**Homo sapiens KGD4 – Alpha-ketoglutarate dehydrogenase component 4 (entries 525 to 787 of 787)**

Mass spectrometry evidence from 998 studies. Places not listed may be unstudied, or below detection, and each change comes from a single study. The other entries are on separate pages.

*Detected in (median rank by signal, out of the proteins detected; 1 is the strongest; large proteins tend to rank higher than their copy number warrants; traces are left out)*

• MOLM-13 cells; #3300 of 5800 (3 studies, 1800 to 3400)
• KMS-34 cells; #3000 of 4700 (1 study)
• MM6 cells; #3400 of 5900 (1 study)
• SKM-1 cells; #3400 of 6000 (1 study)
• A549-hACE2 cells; #3700 of 6700 (1 study)
• enteroids; #3600 of 6300 (1 study)
• Mono-Mac-6 cells; #3500 of 6000 (1 study)
• A549 cells (Homo sapiens with Simian adenovirus Y25 with Severe acute respiratory syndrome coronavirus 2); #3600 of 6400 (1 study)
• COR-L24 cells; #4200 of 8500 (1 study)
• giant cell tumor of bone cells; #3800 of 7000 (1 study)
• A549-hACE2 cells (Homo sapiens with Severe acute respiratory syndrome coronavirus 2); #3700 of 6700 (1 study)
• cultured adipocytes; #3500 of 6000 (1 study)
• MRC-5 cells; #3500 of 5900 (1 study)
• HCCLM3 cells; #3500 of 5800 (1 study)
• temporal cortex; #3400 of 5300 (1 study)
• BJ-5ta cells; #3700 of 6400 (1 study)
• Ishikawa cells; #3400 of 5400 (2 studies, 2400 to 4300)
• EOL-1 cells; #3600 of 5900 (1 study)
• SIG-M5 cells; #3600 of 5800 (1 study)
• OCI-AML5 cells; #3600 of 5900 (1 study)
• ARPE-19 cells; #4300 of 8300 (1 study)
• Panc 10.05 cells; #3500 of 5500 (1 study)
• MOLT-4 cells; #3500 of 5600 (2 studies, 3300 to 3700)
• KG-1a cells; #3700 of 6000 (1 study)
• skull; #3400 of 5100 (1 study)
• 1321N1 cells; #4900 of 11000 (1 study)
• neural stem cells; #4300 of 8400 (2 studies, 4000 to 4600)
• HaCaT cells (Homo sapiens with Human alphaherpesvirus 1); #3600 of 5800 (1 study)
• MRC-5 cells (Homo sapiens with Simian adenovirus Y25 with Severe acute respiratory syndrome coronavirus 2); #3700 of 5900 (1 study)
• UT-7 cells; #3700 of 5900 (1 study)
• PL-21 cells; #3600 of 5700 (1 study)
• MEL202 R625G-DEG cells; #4300 of 7900 (1 study)
• SD-1 cells; #3600 of 5700 (1 study)
• HEK293T cells (Homo sapiens with Severe acute respiratory syndrome coronavirus 2); #3500 of 5200 (1 study)
• SET-2 cells; #3700 of 5900 (1 study)
• RS4;11 cells; #3700 of 5800 (1 study)
• neural progenitor cells; #4000 of 6500 (2 studies, 2900 to 5100)
• HEL92.1.7 cells; #3800 of 5800 (1 study)
• ovarian clear cell carcinoma cells; #3900 of 6100 (1 study)
• GSC456 glioblastoma stem cells; #4200 of 7000 (1 study)
• fibroblasts; #4300 of 7300 (3 studies, 2800 to 4500)
• HUVEC-CS cells; #3900 of 5900 (1 study)
• NCI-H929 cells; #4800 of 8500 (1 study)
• vertebra; #3900 of 5700 (1 study)
• fibroblasts (Homo sapiens with Murine respirovirus); #4500 of 7300 (1 study)
• 1BR3-hTERT cells; #4500 of 7400 (1 study)
• glioma stem cells; #4900 of 8500 (2 studies, 4100 to 5600)
• lentoid bodies; #5000 of 8700 (1 study)
• JJN-3 cells; #4900 of 8400 (1 study)
• embryoid bodies; #5300 of 9500 (1 study)
• tumor; #4300 of 6200 (1 study)
• A-498 cells; #4800 of 7400 (1 study)
• LS1034 cells; #5000 of 7900 (1 study)
• LNCaP AI cells; #4700 of 6700 (1 study)
• OCI-Ly1 cells; #5100 of 7900 (1 study)
• foreskin fibroblasts; #5000 of 7200 (1 study)
• iPSC-derived neural cells; #5400 of 8300 (1 study)
• iPSC-derived neuronal cells; #5200 of 7600 (1 study)

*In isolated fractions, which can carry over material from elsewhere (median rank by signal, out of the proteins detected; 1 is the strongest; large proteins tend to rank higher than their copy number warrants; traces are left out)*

• MDA-MB-231 cells, membranes; #240 of 4300 (1 study)
• HCT116 cells, mitochondria; #160 of 1000 (1 study)
• HEK293T cells, mitoribosomes; #130 of 580 (1 study)
• U2OS cells, mitochondria-enriched membranes; #330 of 3900 (1 study)
• liver, mitochondria; #130 of 480 (1 study)
• umbilical vein endothelial cells, mitochondria (Homo sapiens with Acinetobacter baumannii); #320 of 2600 (1 study)
• HEK293T cells, mitochondria; #380 of 2700 (2 studies, 210 to 550)
• K562 cells, mitochondria soluble fraction; #340 of 2200 (1 study)
• hippocampus, RIPA buffer extract; #490 of 4200 (1 study)
• K562 cells, mitochondria; #460 of 3100 (1 study)
• skeletal muscle, mitochondria-enriched fraction; #320 of 1100 (1 study)
• MCF7 cells, membrane and organelle fraction; #420 of 1800 (1 study)
• umbilical vein endothelial cells, mitochondria; #550 of 2900 (1 study)
• fibroblasts, mitochondria-enriched membranes; #600 of 3100 (1 study)
• HEK293F cells, microsomes; #670 of 3500 (1 study)
• hippocampus, lysis buffer extract; #750 of 4300 (1 study)
• fibroblasts, mitochondria; #580 of 2300 (1 study)
• iPSC-derived cardiac fibroblast matrix, decellularized extracellular matrix; #990 of 5700 (1 study)
• P493-6 cells, membranes; #740 of 2700 (1 study)
• angular gyrus, sarkosyl-insoluble fraction; #1200 of 7500 (1 study)
• HAP1 cells, mitochondria; #750 of 2700 (1 study)
• K562 cells, mitochondria insoluble fraction; #750 of 2700 (1 study)
• SK-N-AS cells, plasma membrane; #990 of 4400 (1 study)
• HEK293 cells, mitochondria; #840 of 3100 (4 studies, 330 to 1200)
• MDA-MB-231 cells, nucleus; #1000 of 4600 (1 study)
• retinal pigment epithelium, mitochondria-enriched fraction; #1100 of 4100 (1 study)
• retina, lysis buffer extract; #1200 of 4400 (1 study)
• HEK293 cells, nucleoplasm; #1100 of 4000 (1 study)
• HEK293 cells, soluble fraction; #1300 of 4200 (1 study)
• retina, RIPA buffer extract; #1400 of 4600 (1 study)
• foreskin fibroblasts, cytoplasm; #1700 of 5900 (1 study)
• IMR-90 cells, soluble fraction; #2000 of 7100 (1 study)

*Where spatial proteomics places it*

• mitochondrion; Flp-In 293 cells, MRC-5 cells, fibroblasts, U2OS cells, liver, HEK293 cells, SGBS adipocytes, THP-1 cells, iPSC-CMs, A549 cells

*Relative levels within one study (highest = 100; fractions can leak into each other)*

• SK-BR-3 cells 100, MCF7 cells 68, LCC2 cells 66, BT-549 cells 64, down to HCC1937 cells 55
• ML-2 cells 100, ME-1 cells 92, THP-1 cells 84, OCI-AML2 cells 78, down to HEL92.1.7 cells 49
• TALL-104 cells 100, TANOUE cells 90, CCRF-HSB-2 cells 82, COG-LL-355h cells 81, down to RPMI-8402 cells 48
• SU.86.86 cells 100, TT cells 98, KYSE-270 cells 58, COR-L24 cells 33
• HUVEC 100, iPSC-derived endothelial cells 87, induced pluripotent stem cells 38
• NCI-H2030 cells 100, MCF7 cells 92, K562 cells 81, SK-MEL-2 cells 60, down to LPS141 cells 41
• SW1990 cells 100, PANC-1 cells 100, HPAC cells 68, MIA PaCa-2 cells 56, down to AsPC-1 cells 32
• LNCaP cells 100, MCF7 cells 33, A549 cells 18, U2OS cells 17, down to HEK293 cells 5
• SNU-182 cells 100, HepG2 cells 92, HuH-1 cells 91, PLC/PRF/5 cells 82, down to PH5CM-LTb1 cells 21
• GIN8 cells 100, astrocytes 92, GIN28 cells 89, GIN31 cells 44
• MCF10A cells 100, MDA-MB-231 cells 62, BT-549 cells 49

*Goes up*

• human A673 Ewing sarcoma cells | 3D culture vs 2D adherent culture, control shGFP cells | 1.4x (n=3)
• human ASC/TERT1 adipose-derived mesenchymal stem cells carrying a control shRNA vector | osteogenic induction for 14 days vs growth medium (day 0), control shRNA cells | 1.6x (n=3)
• primary human brain astrocytes cultured from healthy cortical tissue | SARS-CoV-2 infection vs mock | 1.4x (n=3)
• primary human brain astrocytes cultured from healthy cortical tissue | HIV-1 and SARS-CoV-2 co-infection vs mock | 1.6x (n=3)
• chromatin fraction of human BLaER1 cells | 24 h after induction vs uninduced, both DMSO vehicle | 1.9x (n=3)
• 10-week cortical organoids differentiated from human induced pluripotent stem cells vs human induced pluripotent stem cells (UCLiOO017-A-1 line) | cortical organoids (IDMA medium) vs undifferentiated iPSCs | 1.7x (n=3)
• cultured human cells | STM METTL3 inhibitor vs DMSO | 1.3x (n=4)
• extracellular matrix purified from cultured human dermal fibroblasts with inducible shRNA, treated with sorbitol | doxycycline-induced anti-PRSS35 shRNA vs anti-PRSS35 shRNA without doxycycline (DMSO) | 1.9x (n=3)
• human neocortex-derived neuroepithelial stem cell cultures | 60 days of differentiation vs undifferentiated stem cells | 1.6x (n=3)
• human neocortex-derived neuroepithelial stem cell cultures | 90 days of differentiation vs undifferentiated stem cells | 2.3x (n=3)
• human neocortex-derived neuroepithelial stem cell cultures | 120 days of differentiation vs undifferentiated stem cells | 1.8x (n=2)
• adipocytes differentiated in culture from stromal vascular fraction cells of human subcutaneous adipose tissue | rosiglitazone vs solvent control | 4.6x (n=7)
• human gingival fibroblasts cultured in vitro | HSV-1 infection 48 h vs 0 h | 1.6x (n=3)
• human gingival fibroblasts cultured in vitro | HSV-1 infection 72 h vs 0 h | 1.6x (n=3)
• human HCT116 colorectal cancer cells | CSC-enriched spheroids in serum-free 3D culture vs adherent parental cells in serum-containing medium | 6.1x (n=3)
• human HEK293 cells | AOX expression in COX6B1 knockout vs COX6B1 knockout | 1.9x (n=3)
• human induced pluripotent stem cells undergoing hepatogenic differentiation | day 12 of HC3X differentiation vs day 0 undifferentiated | 2.3x (n=4)
• human induced pluripotent stem cells undergoing hepatogenic differentiation | day 20 of HC3X differentiation vs day 0 undifferentiated | 3x (n=4)
• 3D spheroids of primary human hepatocytes | serum-free substitute vs fetal bovine serum at seeding, 1 week culture | 1.8x (n=4)
• human HepG2 cells | simvastatin (25 µM, 48 h) vs vehicle control | quantified only in simvastatin (n=3, technical repeats)
• human HFF-1 foreskin fibroblasts | HCMV infection (72 h) vs mock, in wild-type cells | 1.5x (n=4)
• human HFF-1 foreskin fibroblasts | HCMV infection (72 h) vs mock, in ZAP knockout cells | 1.7x (n=4)
• human HL-60 acute myeloid leukemia cells | venetoclax-azacitidine resistant subline vs parental | 1.7x (n=4)
• human HMC3 microglial cells | narciclasine (24 h) vs DMSO | 1.5x (n=3)
• human HT-1080 fibrosarcoma cells | RSL3 vs vehicle (DMSO) | 1.3x (n=3)
• human Huh7 hepatoma cells | MERS-CoV infection (24 h) vs mock | 1.4x (n=3)
• human imBMEP-A immortalized bone marrow erythroid progenitor cells | day 7 vs day 0 of differentiation | 2.7x (n=8)
• NP-40-insoluble fraction of human IMR90 lung fibroblasts | replicative senescent vs proliferative, both ATP-supplemented | 1.7x (n=4)
• induced hepatocytes differentiated from human iPSCs in culture vs human induced pluripotent stem cells | induced hepatocytes vs iPSCs, both control | 1.7x (n=5)
• human hiPSC-derived Ngn2-induced neurons vs human hiPSCs | Ngn2-induced neurons (18 days) vs hiPSCs | 2.2x (n=2)
• H9 human embryonic stem cells differentiating into induced neurons by NGN2 induction | day 4 vs day 0 of neuronal differentiation | 1.4x (n=2)
• H9 human embryonic stem cells differentiating into induced neurons by NGN2 induction | day 6 vs day 0 of neuronal differentiation | 1.4x (n=2)
• H9 human embryonic stem cells differentiating into induced neurons by NGN2 induction | day 8 vs day 0 of neuronal differentiation | 2.1x (n=2)
• H9 human embryonic stem cells differentiating into induced neurons by NGN2 induction | day 10 vs day 0 of neuronal differentiation | 2.3x (n=2)
• H9 human embryonic stem cells differentiating into induced neurons by NGN2 induction | day 12 vs day 0 of neuronal differentiation | 1.6x (n=2)
• human iPSC-derived NGN2-induced glial-free excitatory neurons (igNeurons) differentiated from iPSCs | 9 days of differentiation vs undifferentiated iPSCs | 2.3x (n=3)
• human iPSC-derived NGN2-induced glial-free excitatory neurons (igNeurons) differentiated from iPSCs | day 40 neurons vs undifferentiated iPSCs | 2.6x (n=3)
• human iPSC-derived cells carrying doxycycline-inducible NGN2, cultured feeder-free | day 7 of neuronal induction vs undifferentiated iPSCs | 2.4x (n=3)
• human iPSC-derived cells carrying doxycycline-inducible NGN2, cultured feeder-free | day 14 of neuronal induction vs undifferentiated iPSCs | 1.9x (n=3)
• human iPSC-derived cardiomyocytes | day 60 vs day 5 of maturation, wild type | 14x (n=3)
• human iPSC-derived endothelial cells vs human induced pluripotent stem cells | iPSC-derived endothelial cells (day 21) vs undifferentiated iPSCs | 2.3x (n=3)
• human induced pluripotent stem cells differentiated into keratinocytes in culture | day 17 of differentiation vs day 0 | 1.8x (n=5)
• human KOLF2.1J iPSCs differentiated into neurons in culture | day 28 of neuronal differentiation vs undifferentiated iPSCs | 1.8x (n=5)
• human NGN3-inducible iPSC-derived neurons (NGN3m line) differentiated in culture | day 5 vs day 0 of doxycycline-induced NGN3 differentiation | 2x (n=3)
• human NGN3-inducible iPSC-derived neurons (NGN3m line) differentiated in culture | day 5 vs day 3 of doxycycline-induced NGN3 differentiation | 1.7x (n=3)
• human Ff-I01 iPSCs differentiated into hepatocyte-like cells in 2D culture | day 4 of differentiation vs day 0 iPSCs | 1.4x (n=2)
• human Ff-I01 iPSCs differentiated into hepatocyte-like cells in 2D culture | day 7 of differentiation vs day 0 iPSCs | 1.7x (n=3)
• human Ff-I01 iPSCs differentiated into hepatocyte-like cells in 2D culture | day 9 of differentiation vs day 0 iPSCs | 1.6x (n=3)
• human Ff-I01 iPSCs differentiated into hepatocyte-like cells in 2D culture | day 11 of differentiation vs day 0 iPSCs | 2.2x (n=3); this study has 3 more such comparisons
• human jejunal enteroids derived from adult stem cells | basal-out suspension culture vs Matrigel culture, both in differentiation medium for 6 days | 2.4x (n=4)
• human jejunal enteroids derived from adult stem cells | apical-out suspension culture vs Matrigel culture, both in differentiation medium for 6 days | 4.5x (n=4)
• human LM3 hepatocellular carcinoma cells | MALAT1 knockdown vs negative control | 1.9x (n=3)
• human MDA-MB-231 breast cancer cells | palbociclib (7 days) vs DMSO, serum-free medium for the last 24 h | 1.3x (n=3)
• WHO grade I meningioma tumour tissue from patients | formalin-fixed paraffin-embedded vs fresh frozen preservation | 2.2x (n=8)
• human MM.1S multiple myeloma cells | E14 (1 µM, 18 h) vs DMSO | 1.9x (n=4)
• monocyte-derived myeloid cells from healthy human blood donors | CAF-induced MDSC vs immature dendritic cells | 1.7x (n=3)
• human PaTu-8902 pancreatic cancer cells | 500 nM brequinar (7 days) vs DMSO | 1.5x (n=3)
• human PaTu-8902 pancreatic cancer cells | 5 uM brequinar (7 days) vs DMSO | 1.6x (n=3)
• human SH-SY5Y neuroblastoma cells | differentiated vs undifferentiated, wild type | 1.8x (n=3)
• human SH-SY5Y neuroblastoma cells | retinoic acid in 10% FBS for 6 days vs undifferentiated | 1.7x (n=3)
• human SH-SY5Y neuroblastoma cells | differentiation for 10 days vs undifferentiated, wild type | 1.9x (n=3)
• patient-derived SU-DIPGXIII diffuse midline glioma cells | FB23-2 (8 µM, 24 h) vs DMSO | 1.6x (n=3)
• human SUM159 breast cancer cells | MZ1-resistant vs parental | 1.7x (n=4)
• human SW620 colorectal cancer cells | oxaliplatin vs untreated, both with scramble siRNA | 7.6x (n=3)
• human SW620 colorectal cancer cells | oxaliplatin vs untreated, both with OGT knockdown | 3.8x (n=3)
• PMA-differentiated human THP-1 macrophages | MVA infection (12 h) vs mock-infected (12 h) | 1.4x (n=2)
• PMA-differentiated human THP-1 macrophages | MVA infection with cytosine arabinoside (12 h) vs mock-infected (12 h) | 1.3x (n=2)
• PMA-differentiated human THP-1 macrophages vs human THP-1 cells | PMA-differentiated M0 macrophages vs undifferentiated THP-1 monocytes | 2.3x (n=3)
• human U251 glioblastoma cells under continuous temozolomide treatment | temozolomide for 6 days vs untreated | 1.8x (n=5)
• human U251 glioblastoma cells under continuous temozolomide treatment | temozolomide for 10 days vs untreated | 1.7x (n=5)
• human U937 promonocytic cells | DON plus prostratin vs untreated | 1.4x (n=3)
• human UM-Chor1 chordoma cells expressing Cas9 | TBXT-inhibiting DARPin D4 vs control DARPin E3_5, both with non-targeting sgRNA | 1.7x (n=3)
• human UM-Chor1 chordoma cells expressing Cas9 | TBXT-inhibiting DARPin D4 vs control DARPin E3_5, both with IGFBP3 knockout | 1.6x (n=3)

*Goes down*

• human 22Rv1 prostate cancer cells vs human RWPE-1 benign prostate epithelial cells | 22Rv1 prostate cancer cells vs benign RWPE-1 cells, both in MEM | 1.5x (n=3)
• human A375 melanoma cells | riboflavin-deficient vs 1 µM riboflavin medium, 96 h | 2.1x (n=5)
• human A375 melanoma cells | riboflavin-deficient vs 1 µM riboflavin medium, 144 h | 2.1x (n=5)
• human acute myeloid leukaemia cells | TGS1 knockdown vs control shRNA | 1.6x (n=3)
• ascending colon biopsies from pediatric patients | ulcerative colitis affected area vs control | 2.6x (n=30)
• large extracellular vesicles isolated from blood plasma of healthy adults | 7 days storage vs immediate processing, citrate tube | quantified only in Citrate 0 d (n=3)
• human BT-549 breast cancer cells vs human MCF-10A breast epithelial cells | BT-549 triple-negative breast cancer cells vs non-tumorigenic MCF-10A cells | 2x (n=9)
• human C3A hepatocellular carcinoma cells | 3D culture vs 2D culture | 2x (n=3)
• human cerebral organoids derived from stem cells | day 43 vs day 0 of differentiation | 1.4x (n=4)
• human cerebral organoids derived from stem cells | day 70 vs day 0 of differentiation | 1.4x (n=4)
• human cerebral organoids derived from stem cells | day 120 vs day 0 of differentiation | 1.5x (n=4)
• human CHLA-10 Ewing sarcoma cells with doxycycline-inducible EWSR1-FLI1 shRNA | doxycycline-induced EWSR1-FLI1 knockdown vs untreated | 1.5x (n=3)
• colorectal carcinoma tissue vs colorectal adenoma tissue | colorectal cancer vs adenoma | 1.5x (n=30)
• colorectal adenocarcinoma tissue of colorectal cancer patients vs colonic mucosa of colorectal cancer patients | colorectal adenocarcinoma vs matched benign colonic mucosa | 1.6x (n=15)
• embryoid bodies differentiated from human hi12 iPSCs vs human hi12 induced pluripotent stem cells | embryoid bodies vs iPSCs | 1.3x (n=3)
• human HAP1 cells | IFNα2a vs untreated, in USP18 knockout | quantified only in KO (n=3)
• human HEK293 cells | MRPS27 knockout vs wild type | quantified only in wild-type (n=4)
• human HEK293 cells | COX6B1 knockout vs wild type | 2x (n=3)
• human HEK293T cells | DMAC1 knockout vs wild type | 1.8x (n=3)
• human HEK293T cells | NDUFA8 knockout vs wild type | 2.5x (n=3)
• human HEK293T cells | NDUFAF1 knockout vs wild type | 1.6x (n=3)
• human HEK293T cells | NDUFS2 knockout vs wild type | 1.6x (n=3)
• human HEK293T cells | TIMMDC1 knockout vs wild type | 1.6x (n=3)
• hepatic progenitor cells (day 9 of differentiation) derived from human embryonic stem cells | HNF4A DNA-binding domain deletion vs wild type, at day 9 | 1.8x (n=4)
• immature hepatocytes (day 16 of differentiation) derived from human embryonic stem cells | HNF4A DNA-binding domain deletion vs wild type, at day 16 | 2.2x (n=4)
• human HT-29 colorectal adenocarcinoma cells | 25 µM mitragynine (24 h) vs DMSO vehicle | 2.2x (n=5)
• human HT-29 colorectal adenocarcinoma cells | 50 µM mitragynine (24 h) vs DMSO vehicle | 1.8x (n=5)
• human induced pluripotent stem cells 201B7 vs human dermal fibroblasts HDF1388 in culture | iPSC 201B7 vs parental dermal fibroblasts | 2x (n=3)
• kidney organoids differentiated from human induced pluripotent stem cells | day 34 vs day 22 of differentiation | 1.9x (n=3)
• immortalized human KM155C25 skeletal muscle satellite cells | differentiation day 4 (96 h) vs proliferating myoblasts (day -1) | 1.4x (n=3)
• liver tissue from patients with hepatocellular carcinoma | hepatocellular carcinoma tumor vs adjacent non-tumor tissue | 1.6x (n=124)
• formalin-fixed paraffin-embedded liver tissue from patients with hepatocellular carcinoma | lymphocyte-rich hepatocellular carcinoma vs adjacent normal tissue | 2.2x (n=13)
• RIPA-soluble protein fraction of human liver tissue | severe alcohol-related hepatitis vs healthy liver | 1.7x (n=11)
• human LNCaP prostate cancer cells vs human RWPE-1 benign prostate epithelial cells | LNCaP prostate cancer cells vs benign RWPE-1 cells, both in MEM | 2x (n=3)
• lung tissue of non-small cell lung cancer patients | lung tumor vs normal tumor-adjacent tissue | 1.5x (n=25)
• human MCF-7 breast cancer cells FACS-sorted from 3D spheroids | co-culture with neural progenitor cells vs spheroids alone | 1.7x (n=4)
• human MDA-MB-231 triple-negative breast cancer cells | TR-57 (150 nM, 48 h) vs DMSO vehicle | 4.6x (n=11)
• human MDA-MB-231 breast cancer cells vs human MCF-10A breast epithelial cells | MDA-MB-231 triple-negative breast cancer cells vs non-tumorigenic MCF-10A cells | 1.6x (n=9)
• membrane proteins enriched by Triton X-114 phase separation from human P493-6 cells | 100 nM IMP1088 for 18 h vs DMSO | 2.5x (n=4)
• human PC3 prostate cancer cells vs human RWPE-1 benign prostate epithelial cells | PC3 prostate cancer cells vs benign RWPE-1 cells, both in MEM | 2x (n=3)
• human ReNcell neural stem cells differentiated into neurons | day 18 vs day 0 of neuronal induction, 2D culture | 1.6x (n=2)
• human ReNcell neural stem cells differentiated into neurons | day 8 vs day 0 of neuronal induction, 3D culture | 1.5x (n=2)
• human ReNcell neural stem cells differentiated into neurons | day 18 vs day 0 of neuronal induction, 3D culture | 2.7x (n=2)
• human RPE1 cells arrested in G1 with palbociclib | palbociclib alone (enlarged) vs palbociclib plus Torin1 for 6 days | 1.4x (n=3)
• membrane protein fraction (Triton X-114 detergent phase) of human SHEP21N neuroblastoma cells | 50 nM IMP1088 for 18 h vs DMSO | 2.5x (n=3)
• full-thickness skin biopsies from leg wounds of healthy older adults | 2 days after wounding vs 1 day after wounding | 1.3x (n=14)
• full-thickness skin biopsies from leg wounds of healthy older adults | 7 days after wounding vs 1 day after wounding | 1.8x (n=14)
• sonicate fluid from arthroplasty components removed at revision surgery from people | periprosthetic joint infection vs non-infectious arthroplasty failure | 2x (n=24)
• visceral abdominal adipose tissue of adults | severe obesity vs non-obese controls | 1.6x (n=16)

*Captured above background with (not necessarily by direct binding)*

• anti-FLAG pull-downs from human 293 cells transfected with FLAG-AK2 vs anti-FLAG pull-downs from human 293 cells transfected with empty vector | FLAG-AK2 pull-down vs empty vector pull-down, both SDA crosslinked in cells | 2.3x (n=3)
• co-immunoprecipitations from human A549-ACE2 cells | anti-SND1 pull-down vs IgG, uninfected cells | 2.4x (n=2)
• co-immunoprecipitations from human A549-ACE2 cells | anti-SND1 pull-down vs IgG, SARS-CoV-2 infected cells | 2.1x (n=2)
• immunoprecipitates from human chronic lymphocytic leukemia cells vs immunoprecipitates from human B-cell lysates | TCL1A antibody pull-down vs IgG isotype control | quantified only in CLL TCL1A IP (n=3)
• GFP pull-downs from human cells | full-length MKLP2-GFP pull-down vs GFP alone | quantified only in MKLP2 full-length (n=3)
• streptavidin pull-downs of biotinylated ubiquitin probes from human cell lysate | Ub-ADPr probe pull-down vs Ub75 control probe, without H2O2 | quantified only in Ub-ADPr no H2O2 (n=3)
• biotinylated DNA pull-downs from nuclear extracts of human glioblastoma stem cells | IQGAP3 promoter region 1 DNA pull-down vs control pull-down | quantified only in promoter region 1 (n=2)
• biotinylated DNA pull-downs from nuclear extracts of human glioblastoma stem cells | IQGAP3 promoter region 2 DNA pull-down vs control pull-down | quantified only in promoter region 2 (n=2)
• immunoprecipitates from human HCT116 cells | anti-HUWE1 pull-down vs IgG control, in parental cells | 2.3x (n=3)
• immunoprecipitates from parental human HCT116 cells | HUWE1 pull-down vs IgG control, parental cells | quantified only in Parental HUWE1 IP (n=3)
• immunoprecipitates from human HCT116 cells with the wild-type HUWE1 cysteine re-introduced at the endogenous locus | HUWE1 pull-down vs IgG control, HUWE1-WT cells | quantified only in WT HUWE1 IP (n=3)
• streptavidin pull-downs of biotin-labelled proteins from human HEK293 cells expressing mitochondrial matrix-targeted APEX2 | MTS-APEX2 labelling pull-down vs negative control | quantified only in MTS-APEX2 (n=3)
• anti-FLAG pull-downs from human HEK-293 cells | MAGOH-Δ37 pull-down vs anti-FLAG control | quantified only in MAGOH-Δ37 (n=3)
• antibody-guided proximity-labeling pull-downs from human HEK293T cells | anti-SSBP1 antibody vs control IgG | quantified only in SSBP1 antibody (n=3)
• Strep-Tactin pull-downs from human HEK293T whole cell extract | Strep-tagged ubiquitin pull-down vs empty beads | 5.5x (n=3)

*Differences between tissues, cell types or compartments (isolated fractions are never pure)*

• extracellular vesicles isolated by density gradient from postmortem brain tissue of individuals with Alzheimer's disease | density fraction 4 (endo-lysosomal-enriched EVs) vs fraction 1 (plasma membrane-enriched EVs) | 2.3x lower (n=8)
• Homo sapiens CD4+ T cells | membrane/organelle fraction vs cytosol, resting cells | 5.2x higher (n=3)
• cortical brain tissue of healthy adult humans | isolated cerebral vessels vs bulk cortical tissue | 3.7x lower (n=4)
• Homo sapiens cultured cells | nucleus vs cytoplasm in mock-infected cells | 3x lower (n=4)
• Homo sapiens | hepatic stellate cells vs hepatocytes | 4.8x lower (n=3)
• Homo sapiens | HUVECs vs iPSCs | 2.5x higher (n=3)
• Homo sapiens | liver sinusoidal endothelial cells vs hepatocytes | 4.5x lower (n=3)
• human neural stem cells | nucleus vs whole cell input | 1.7x lower (n=4)
• Homo sapiens | hSYN1::dTomato+ neurons vs SOX2::EGFP+ progenitors at day 60 | 1.6x higher (n=3)
• Homo sapiens | hSYN1::dTomato+ neurons vs SOX2::EGFP+ progenitors at day 90 | 1.7x higher (n=3)
• Homo sapiens | PC3 vs 22RV1 cells, both vehicle controls in full medium | 3.2x lower (n=2)
• laser-microdissected formalin-fixed post-mortem human brain tissue | white matter vs cortex in control brain | 2.6x lower (n=3)

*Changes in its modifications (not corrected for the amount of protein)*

• K83 acetylation (P82909): human JJN3 multiple myeloma cells | KANSL2 knockout vs wild type | 3.4x lower (n=4)
• S56 phosphorylation (P82909): human BT-474 cells | 10% serum (10 min) vs untreated | 2.4x lower (n=4)
• S59 phosphorylation (P82909): human RPE-1 retinal pigment epithelial cells | DYRK1A(WT)-SFB overexpression vs parental | 1.9x higher (n=4)
• S59 phosphorylation (P82909): human RPE-1 retinal pigment epithelial cells | kinase-dead DYRK1A(K188R)-SFB vs wild-type DYRK1A-SFB overexpression | 2.1x lower (n=4)
• S61 phosphorylation (P82909): human OVCAR5 ovarian cancer cells | cisplatin for 24 h vs untreated, V5-CT45 cells | 1.9x lower (n=4)
• S61 phosphorylation (P82909): differentiated human SGBS adipocytes at day 12 | 2 µM rosiglitazone vs solvent control | 8.6x higher (n=4)
• S90 phosphorylation (P82909): human BL-2 Burkitt lymphoma cells | 30 min anti-IgM stimulation vs unstimulated, both with DMSO solvent | 2.1x higher (n=2)
• S90 phosphorylation (P82909): human cardiac myocytes (HCM) in culture | 10% serum (10 min) vs untreated | 1.6x higher (n=4)
• S90 phosphorylation (P82909): human DLD-1 cells | 10% serum (10 min) vs untreated | 5x higher (n=4)
• S90 phosphorylation (P82909): human HaCaT cells | 10% serum (10 min) vs untreated | 4.2x higher (n=4)
• S90 phosphorylation (P82909): human HepG2 cells | 10% serum (10 min) vs untreated | 1.9x higher (n=4)
• S90 phosphorylation (P82909): human ML-1 cells | 10% serum (10 min) vs untreated | 5.5x higher (n=4)